**Host and viral proteins co-purifying with GFP-tagged CP204L versus GFP alone in ASFV-infected wild boar lung WSL cells (1 to 126 of 252)**

African swine fever virus protein CP204L (p30) is made early in infection and in large amounts. WSL cells stably expressing CP204L-GFP or GFP alone were infected with a cell-culture-adapted ASFV isolate for 24 hours. GFP-tagged complexes were then captured on anti-GFP nanobody beads to find host and viral proteins that associate with CP204L during infection.

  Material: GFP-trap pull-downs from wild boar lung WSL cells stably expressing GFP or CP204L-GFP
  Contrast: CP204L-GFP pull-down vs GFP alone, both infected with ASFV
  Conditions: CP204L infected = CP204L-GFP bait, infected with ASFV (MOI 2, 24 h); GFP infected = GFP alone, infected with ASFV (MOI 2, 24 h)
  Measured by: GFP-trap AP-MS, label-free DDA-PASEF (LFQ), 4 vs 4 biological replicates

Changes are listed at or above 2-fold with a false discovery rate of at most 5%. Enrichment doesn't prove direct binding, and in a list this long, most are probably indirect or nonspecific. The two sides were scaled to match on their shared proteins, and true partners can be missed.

Of 1137 proteins tested, 252 were enriched.

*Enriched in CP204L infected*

| gene or accession | name | matched species | fold change | consistent replicates |
| --- | --- | --- | --- | --- |
| ENSSSCP00000005101 | ENSSSCG00000004731 VPS39 subunit of HOPS complex - VGNC Symbol VGNC:94854 |  | 1900-fold | 4/4 |
| ENSSSCP00000073271 | ENSSSCG00000007845 ubiquinol-cytochrome c reductase core protein 2 - VGNC Symbol VGNC:94729 |  | 46-fold | 4/4 |
| ENSSSCP00000025247 | ENSSSCG00000012325 structural maintenance of chromosomes 1A - VGNC Symbol VGNC:93236 |  | 22-fold | 4/4 |
| ENSSSCP00000044214 | ENSSSCG00000010214 cyclin dependent kinase 1 - NCBI gene (formerly Entrezgene) 100155762 |  | 21-fold | 4/4 |
| CAD2068455 |  | African swine fever virus | 20-fold | 4/4 |
| CRYAB | Alpha-crystallin B chain | Sus scrofa | 20-fold | 4/4 |
| ENSSSCP00000066842 | ENSSSCG00000009898 GCN1 activator of EIF2AK4 - VGNC Symbol VGNC:88390 |  | 18-fold | 4/4 |
| ENSSSCP00000027504 | ENSSSCG00000022005 sideroflexin 3 - VGNC Symbol VGNC:92785 |  | 18-fold | 4/4 |
| ENSSSCP00000068280 | ENSSSCG00000015336 solute carrier family 25 member 13 - VGNC Symbol VGNC:92992 |  | 18-fold | 4/4 |
| ENSSSCP00000026414 | ENSSSCG00000024655 prohibitin 2 - VGNC Symbol VGNC:91369 |  | 17-fold | 4/4 |
| ENSSSCP00000017885 | ENSSSCG00000016877 nicotinamide nucleotide transhydrogenase - HGNC:7863 |  | 16-fold | 4/4 |
| ENSSSCP00000018537 | ENSSSCG00000017489 proteasome 26S subunit non-ATPase 3 - VGNC Symbol VGNC:91922 |  | 16-fold | 4/4 |
| ENSSSCP00000011319 | ENSSSCG00000010625 structural maintenance of chromosomes 3 - VGNC Symbol VGNC:93239 |  | 15-fold | 4/4 |
| ENSSSCP00000060242 | ENSSSCG00000012459 apolipoprotein O like - HGNC:24009 |  | 14-fold | 4/4 |
| CAD2068454 |  | African swine fever virus | 13-fold | 4/4 |
| ENSSSCP00000065643 | ENSSSCG00000024564 inner membrane mitochondrial protein - VGNC Symbol VGNC:89124 |  | 13-fold | 4/4 |
| ENSSSCP00000051172 | ENSSSCG00000040634 endoplasmic reticulum protein 44 - VGNC Symbol VGNC:87783 |  | 12-fold | 4/4 |
| ENSSSCP00000011182 | ENSSSCG00000010495 aldehyde dehydrogenase 18 family member A1 - VGNC Symbol VGNC:85237 |  | 12-fold | 4/4 |
| ENSSSCP00000003724 | ENSSSCG00000003433 procollagen-lysine 2-oxoglutarate 5-dioxygenase 1 - VGNC Symbol VGNC:91566 |  | 11-fold | 4/4 |
| ENSSSCP00000070801 | ENSSSCG00000013017 EH domain containing 1 - VGNC Symbol VGNC:87595 |  | 11-fold | 4/4 |
| SFXN1 | Sideroflexin-1 | Sus scrofa | 9.5-fold | 4/4 |
| ENSSSCP00000014484 | ENSSSCG00000013630 dynamin 2 - VGNC Symbol VGNC:87381 |  | 9.5-fold | 4/4 |
| ENSSSCP00000033838 | ENSSSCG00000011731 structural maintenance of chromosomes 4 - VGNC Symbol VGNC:93240 |  | 8.9-fold | 4/4 |
| ENSSSCP00000066087 | ENSSSCG00000017168 septin 9 - VGNC Symbol VGNC:92726 |  | 8.9-fold | 4/4 |
| ENSSSCP00000017323 | ENSSSCG00000016349 NADH:ubiquinone oxidoreductase subunit A10 - VGNC Symbol VGNC:96435 |  | 8.6-fold | 4/4 |
| ENSSSCP00000053326 | ENSSSCG00000040738 dynein cytoplasmic 1 heavy chain 1 - HGNC:2961 |  | 8.4-fold | 4/4 |
| CAD2068405 |  | African swine fever virus | 8.2-fold | 4/4 |
| ENSSSCP00000052886 | ENSSSCG00000005403 structural maintenance of chromosomes 2 - VGNC Symbol VGNC:93238 |  | 8.1-fold | 4/4 |
| ENSSSCP00000012037 | ENSSSCG00000011290 HIG1 hypoxia inducible domain family member 1A - HGNC:29527 |  | 8-fold | 4/4 |
| ENSSSCP00000067929 | ENSSSCG00000001862 electron transfer flavoprotein subunit alpha - VGNC Symbol VGNC:87801 |  | 7.9-fold | 4/4 |
| ENSSSCP00000023826 | ENSSSCG00000008452 leucine rich pentatricopeptide repeat containing - VGNC Symbol VGNC:89824 |  | 7.7-fold | 4/4 |
| ENSSSCP00000022897 | ENSSSCG00000028197 phosphofructokinase liver type - VGNC Symbol VGNC:91337 |  | 7.6-fold | 4/4 |
| ENSSSCP00000070597 | ENSSSCG00000012172 acyl-CoA thioesterase 9 - VGNC Symbol VGNC:85019 |  | 7.6-fold | 4/4 |
| CAD2068423 |  | African swine fever virus | 7.5-fold | 4/4 |
| ENSSSCP00000018153 | ENSSSCG00000017136 tubulin folding cofactor D - VGNC Symbol VGNC:93785 |  | 7.4-fold | 4/4 |
| ENSSSCP00000048224 | ENSSSCG00000034927 of 2 Hsap:eukaryotic translation initiation factor 3 subunit C - HGNC:3279 |  | 7.3-fold | 4/4 |
| STAT1 | Signal transducer and activator of transcription 1 | Sus scrofa | 7.3-fold | 4/4 |
| ENSSSCP00000012379 | ENSSSCG00000011616 COPI coat complex subunit gamma 1 - VGNC Symbol VGNC:86897 |  | 7.3-fold | 4/4 |
| ENSSSCP00000024920 | ENSSSCG00000028227 ribophorin II - VGNC Symbol VGNC:95471 |  | 7.2-fold | 4/4 |
| ENSSSCP00000064499 | ENSSSCG00000010866 saccharopine dehydrogenase (putative) - NCBI gene (formerly Entrezgene) 100512485 |  | 7.2-fold | 4/4 |
| ENSSSCP00000016267 | ENSSSCG00000015340 asparagine synthetase (glutamine-hydrolyzing) - NCBI gene (formerly Entrezgene) 100312961 |  | 7.1-fold | 4/4 |
| ENSSSCP00000033469 | ENSSSCG00000004651 galactokinase 2 - HGNC:4119 |  | 7-fold | 4/4 |
| ENSSSCP00000041838 | ENSSSCG00000010340 peroxiredoxin like 2A - VGNC Symbol VGNC:91892 |  | 6.8-fold | 4/4 |
| ENSSSCP00000063772 | ENSSSCG00000012880 carnitine palmitoyltransferase 1A - VGNC Symbol VGNC:86964 |  | 6.8-fold | 4/4 |
| CAD2068404 |  | African swine fever virus | 6.7-fold | 4/4 |
| ENSSSCP00000026257 | ENSSSCG00000027946 major vault protein - VGNC Symbol VGNC:90491 |  | 6.7-fold | 4/4 |
| ENSSSCP00000033611 | ENSSSCG00000011662 COPI coat complex subunit beta 2 - VGNC Symbol VGNC:86896 |  | 6.4-fold | 4/4 |
| ENSSSCP00000013421 | ENSSSCG00000012623 solute carrier family 25 member 5 - VGNC Symbol VGNC:93022 |  | 6.3-fold | 4/4 |
| CAD2068393 |  | African swine fever virus | 6-fold | 4/4 |
| ENSSSCP00000022764 | ENSSSCG00000024168 aminoacyl tRNA synthetase complex interacting multifunctional protein 1 - VGNC Symbol VGNC:85202 |  | 6-fold | 4/4 |
| ENSSSCP00000007635 | ENSSSCG00000007173 isocitrate dehydrogenase (NAD(+)) 3 non-catalytic subunit beta - NCBI gene (formerly Entrezgene) 733641 |  | 5.9-fold | 4/4 |
| ENSSSCP00000053665 | ENSSSCG00000017694 acetyl-CoA carboxylase alpha - VGNC Symbol VGNC:84997 |  | 5.9-fold | 4/4 |
| ENSSSCP00000062278 | ENSSSCG00000016061 myosin IB - VGNC Symbol VGNC:96429 |  | 5.8-fold | 4/4 |
| ENSSSCP00000017284 | ENSSSCG00000036274 UDP glucuronosyltransferase 1 family polypeptide A6 - NCBI gene (formerly Entrezgene) 100152603 |  | 5.7-fold | 4/4 |
| ENSSSCP00000036235 | ENSSSCG00000003042 descr. not available |  | 5.6-fold | 4/4 |
| CAD2068410 |  | African swine fever virus | 5.4-fold | 4/4 |
| ENSSSCP00000054054 | ENSSSCG00000016406 extended synaptotagmin 2 - VGNC Symbol VGNC:87797 |  | 5.3-fold | 4/4 |
| ATP5F1A | ATP synthase F(1) complex subunit alpha, mitochondrial | Sus scrofa | 5.3-fold | 4/4 |
| ENSSSCP00000002634 | ENSSSCG00000002433 proteasome 26S subunit ATPase 1 - VGNC Symbol VGNC:91912 |  | 5.3-fold | 4/4 |
| ENSSSCP00000052481 | ENSSSCG00000039843 importin 9 - VGNC Symbol VGNC:95913 |  | 5.3-fold | 4/4 |
| HADHA | Trifunctional enzyme subunit alpha, mitochondrial | Sus scrofa | 5.2-fold | 4/4 |
| ENSSSCP00000000432 | ENSSSCG00000000405 of 1 Hsap:ATP synthase F1 subunit beta - HGNC:830 |  | 5.2-fold | 4/4 |
| ENSSSCP00000043108 | ENSSSCG00000051359 nipsnap homolog 1 - HGNC:7827 |  | 5.2-fold | 4/4 |
| ENSSSCP00000040247 | ENSSSCG00000039480 ER lipid raft associated 2 - VGNC Symbol VGNC:95586 |  | 5.1-fold | 4/4 |
| ENSSSCP00000026903 | ENSSSCG00000022790 sorting nexin 2 - VGNC Symbol VGNC:93312 |  | 5-fold | 4/4 |
| ENSSSCP00000056763 | ENSSSCG00000001518 inositol 1 4 5-trisphosphate receptor type 3 - VGNC Symbol VGNC:89254 |  | 4.9-fold | 4/4 |
| ENSSSCP00000062900 | ENSSSCG00000015030 dihydrolipoamide S-acetyltransferase - VGNC Symbol VGNC:87325 |  | 4.9-fold | 4/4 |
| ENSSSCP00000025588 | ENSSSCG00000024752 aldehyde dehydrogenase 4 family member A1 - VGNC Symbol VGNC:85240 |  | 4.8-fold | 4/4 |
| ENSSSCP00000032416 | ENSSSCG00000046387 proteasome 26S subunit non-ATPase 2 - NCBI gene (formerly Entrezgene) 100627568 |  | 4.7-fold | 4/4 |
| ENSSSCP00000014907 | ENSSSCG00000014020 calnexin - VGNC Symbol VGNC:86167 |  | 4.6-fold | 4/4 |
| ENSSSCP00000005280 | ENSSSCG00000004908 lectin mannose binding 1 - VGNC Symbol VGNC:89748 |  | 4.6-fold | 4/4 |
| ENSSSCP00000026071 | ENSSSCG00000025534 chromosome segregation 1 like - VGNC Symbol VGNC:96039 |  | 4.5-fold | 4/4 |
| ENSSSCP00000051264 | ENSSSCG00000039235 proteasome 26S subunit ATPase 4 - VGNC Symbol VGNC:91915 |  | 4.5-fold | 4/4 |
| ENSSSCP00000033190 | ENSSSCG00000032081 NADH:ubiquinone oxidoreductase core subunit S3 - VGNC Symbol VGNC:90651 |  | 4.4-fold | 4/4 |
| ENSSSCP00000072125 | ENSSSCG00000025881 pyruvate dehydrogenase E1 subunit beta - VGNC Symbol VGNC:91269 |  | 4.4-fold | 4/4 |
| ENSSSCP00000000949 | ENSSSCG00000000886 solute carrier family 25 member 3 - VGNC Symbol VGNC:93007 |  | 4.4-fold | 4/4 |
| VDAC2 | Non-selective voltage-gated ion channel VDAC2 | Sus scrofa | 4.4-fold | 4/4 |
| ENSSSCP00000011432 | ENSSSCG00000010723 acyl-CoA dehydrogenase short/branched chain - VGNC Symbol VGNC:97863 |  | 4.3-fold | 4/4 |
| ENSSSCP00000062933 | ENSSSCG00000008569 hydroxyacyl-CoA dehydrogenase trifunctional multienzyme complex subunit beta - NCBI gene (formerly Entrezgene) 397017 |  | 4.3-fold | 4/4 |
| ENSSSCP00000068686 | ENSSSCG00000021821 myosin IC - VGNC Symbol VGNC:90526 |  | 4.2-fold | 4/4 |
| ENSSSCP00000058218 | ENSSSCG00000038950 valyl-tRNA synthetase 1 - VGNC Symbol VGNC:94800 |  | 4.1-fold | 4/4 |
| VDAC1 | Non-selective voltage-gated ion channel VDAC1 | Sus scrofa | 4-fold | 4/4 |
| ENSSSCP00000070653 | ENSSSCG00000000379 extended synaptotagmin 1 - VGNC Symbol VGNC:87796 |  | 4-fold | 4/4 |
| ENSSSCP00000048699 | ENSSSCG00000033673 solute carrier family 25 member 6 - VGNC Symbol VGNC:98321 |  | 4-fold | 4/4 |
| RPS18 | Small ribosomal subunit protein uS13 | Sus scrofa | 4-fold | 4/4 |
| ENSSSCP00000055480 | ENSSSCG00000000694 glyceraldehyde-3-phosphate dehydrogenase - VGNC Symbol VGNC:103283 |  | 3.9-fold | 4/4 |
| CAD2068440 |  | African swine fever virus | 3.9-fold | 4/4 |
| ENSSSCP00000036377 | ENSSSCG00000005038 proteasome 26S subunit ATPase 6 - VGNC Symbol VGNC:91917 |  | 3.9-fold | 4/4 |
| ENSSSCP00000062429 | ENSSSCG00000003289 isochorismatase domain containing 2 - VGNC Symbol VGNC:89228 |  | 3.9-fold | 4/4 |

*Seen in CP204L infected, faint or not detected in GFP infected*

| id | description | replicates detected |
| --- | --- | --- |
| ENSSSCP00000014980 | ENSSSCG00000014088 IQ motif containing GTPase activating protein 2 - VGNC Symbol VGNC:89192 | 4/4 |
| ENSSSCP00000039542 | ENSSSCG00000040859 LLGL scribble cell polarity complex component 1 - VGNC Symbol VGNC:89746 | 4/4 |
| ENSSSCP00000013654 | ENSSSCG00000012844 solute carrier family 25 member 22 - VGNC Symbol VGNC:92999 | 4/4 |
| ENSSSCP00000022034 | ENSSSCG00000020666 EH domain containing 4 - VGNC Symbol VGNC:87598 | 4/4 |
| ENSSSCP00000072284 | ENSSSCG00000004385 sorting nexin 3 - VGNC Symbol VGNC:93317 | 4/4 |
| ENSSSCP00000005311 | ENSSSCG00000004935 3-hydroxyacyl-CoA dehydratase 3 - VGNC Symbol VGNC:88767 | 4/4 |
| ENSSSCP00000018942 | ENSSSCG00000017882 MYB binding protein 1a - VGNC Symbol VGNC:90497 | 4/4 |
| ENSSSCP00000005123 | ENSSSCG00000004751 calcineurin like EF-hand protein 1 - VGNC Symbol VGNC:86657 | 4/4 |
| ENSSSCP00000003349 | ENSSSCG00000003093 symplekin - VGNC Symbol VGNC:93658 | 4/4 |
| ENSSSCP00000014649 | ENSSSCG00000013778 NADH:ubiquinone oxidoreductase subunit B7 - VGNC Symbol VGNC:90648 | 4/4 |
| ENSSSCP00000063611 | ENSSSCG00000015784 acyl-CoA synthetase long chain family member 1 - VGNC Symbol VGNC:96294 | 4/4 |
| ENSSSCP00000059182 | ENSSSCG00000001696 mitochondrial ribosomal protein L14 - VGNC Symbol VGNC:90352 | 4/4 |
| ENSSSCP00000037700 | ENSSSCG00000017877 ankyrin repeat and FYVE domain containing 1 - VGNC Symbol VGNC:85314 | 4/4 |
| ENSSSCP00000057159 | ENSSSCG00000005846 negative elongation factor complex member B - VGNC Symbol VGNC:90681 | 4/4 |
| ENSSSCP00000055209 | ENSSSCG00000039265 cytochrome c oxidase subunit 6A1 - VGNC Symbol VGNC:86925 | 4/4 |
| ENSSSCP00000040878 | ENSSSCG00000034786 3-hydroxyacyl-CoA dehydratase 2 - VGNC Symbol VGNC:88766 | 4/4 |
| ENSSSCP00000065011 | ENSSSCG00000037053 adenylate kinase 6 - VGNC Symbol VGNC:85211 | 4/4 |
| ENSSSCP00000065947 | ENSSSCG00000000905 NADH:ubiquinone oxidoreductase subunit A12 - VGNC Symbol VGNC:103305 | 4/4 |
| ENSSSCP00000016901 | ENSSSCG00000015948 dynein cytoplasmic 1 intermediate chain 2 - VGNC Symbol VGNC:96224 | 4/4 |
| ENSSSCP00000064026 | ENSSSCG00000017316 N-ethylmaleimide sensitive factor vesicle fusing ATPase - VGNC Symbol VGNC:90906 | 4/4 |
| ENSSSCP00000007956 | ENSSSCG00000007469 protein tyrosine phosphatase non-receptor type 1 - VGNC Symbol VGNC:96519 | 4/4 |
| ENSSSCP00000058556 | ENSSSCG00000031913 NADH:ubiquinone oxidoreductase subunit B4 - VGNC Symbol VGNC:90647 | 4/4 |
| ENSSSCP00000045121 | ENSSSCG00000026612 translocase of inner mitochondrial membrane 50 - VGNC Symbol VGNC:93991 | 4/4 |
| ENSSSCP00000006947 | ENSSSCG00000006520 secretory carrier membrane protein 3 - VGNC Symbol VGNC:92607 | 4/4 |
| ENSSSCP00000016018 | ENSSSCG00000046892 ATP synthase membrane subunit g - NCBI gene (formerly Entrezgene) 396956 | 4/4 |
| ENSSSCP00000017529 | ENSSSCG00000016543 exocyst complex component 4 - VGNC Symbol VGNC:87830 | 4/4 |
| ENSSSCP00000040462 | ENSSSCG00000025187 transmembrane protein 126A - NCBI gene (formerly Entrezgene) 100627094 | 4/4 |
| ENSSSCP00000011737 | ENSSSCG00000011003 NADH:ubiquinone oxidoreductase subunit B6 - NCBI gene (formerly Entrezgene) 733605 | 4/4 |
| ENSSSCP00000057643 | ENSSSCG00000003413 mechanistic target of rapamycin kinase - VGNC Symbol VGNC:90466 | 4/4 |
| ENSSSCP00000012554 | ENSSSCG00000011783 eukaryotic translation initiation factor 2B subunit epsilon - VGNC Symbol VGNC:87612 | 4/4 |
| ENSSSCP00000069216 | ENSSSCG00000039494 NADH:ubiquinone oxidoreductase subunit C2 - NCBI gene (formerly Entrezgene) 100513030 | 4/4 |
| ENSSSCP00000071730 | ENSSSCG00000006824 G protein subunit alpha i3 - VGNC Symbol VGNC:88523 | 4/4 |
| ENSSSCP00000003344 | ENSSSCG00000003089 translocase of outer mitochondrial membrane 40 - VGNC Symbol VGNC:94305 | 4/4 |
| ENSSSCP00000018133 | ENSSSCG00000017116 lysophosphatidylcholine acyltransferase 1 - VGNC Symbol VGNC:89788 | 4/4 |
| ENSSSCP00000006446 | ENSSSCG00000006033 eukaryotic translation initiation factor 3 subunit E - VGNC Symbol VGNC:87617 | 4/4 |
| ENSSSCP00000020443 | ENSSSCG00000015949 solute carrier family 25 member 12 - VGNC Symbol VGNC:95502 | 4/4 |
| ENSSSCP00000038749 | ENSSSCG00000000039 DNA polymerase delta interacting protein 3 - VGNC Symbol VGNC:91630 | 4/4 |

VPS39 of the HOPS complex is by far the most strongly enriched host protein, in line with a direct interaction that keeps VPS39 from joining the lysosomal fusion machinery. Other enriched proteins include endosomal sorting factors such as sorting nexin 3, EHD1 and EHD4, and several mitochondrial import and inner-membrane proteins, among them outer and inner membrane translocase subunits. Viral proteins that co-purify with CP204L are listed under their sequence accessions rather than gene names.